## Os05g0368300 40S ribosomal protein S4, Oryza sativa

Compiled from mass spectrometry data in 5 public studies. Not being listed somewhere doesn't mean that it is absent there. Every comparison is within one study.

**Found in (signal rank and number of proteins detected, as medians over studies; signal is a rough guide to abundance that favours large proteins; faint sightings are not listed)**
- seed  #200 of 6000 (1 study)
- shoot  #420 of 4300 (1 study)
- leaf  #580 of 7500 (3 studies, 260 to 920)
- shoot (Oryza sativa with Rhizoctonia solani)  #480 of 4300 (1 study)
- seedling  #1400 of 4200 (1 study)

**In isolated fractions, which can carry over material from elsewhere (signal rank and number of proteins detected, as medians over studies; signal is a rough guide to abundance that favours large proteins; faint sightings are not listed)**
- shoot, extracellular vesicles  #270 of 3900 (1 study)
- shoot, extracellular vesicles (Oryza sativa with Rhizoctonia solani)  #320 of 3300 (1 study)

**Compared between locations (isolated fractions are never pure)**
- Oryza sativa | seed vs leaf | 2.2x higher (n=3)